Title: Gallus gallus LSAMP ChLAMP, g11-isoform

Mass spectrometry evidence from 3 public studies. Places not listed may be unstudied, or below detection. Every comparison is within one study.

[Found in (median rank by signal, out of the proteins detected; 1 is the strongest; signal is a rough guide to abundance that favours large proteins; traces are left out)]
  bursa of Fabricius (Gallus gallus with Reticuloendotheliosis virus); rank 2000 of 5600 (1 study)
  chondrogenic micromass culture; rank 3200 of 5900 (1 study)

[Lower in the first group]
  day 15 vs day 1 of chondrogenic culture, in chondrogenic micromass cultures from chicken embryonic limb bud chondroprogenitor cells: 1.5× (n=3)

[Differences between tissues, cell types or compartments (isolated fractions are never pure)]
  migrasomes (collagen) vs cell body, in Gallus gallus embryo cells: 4.5× higher (n=3)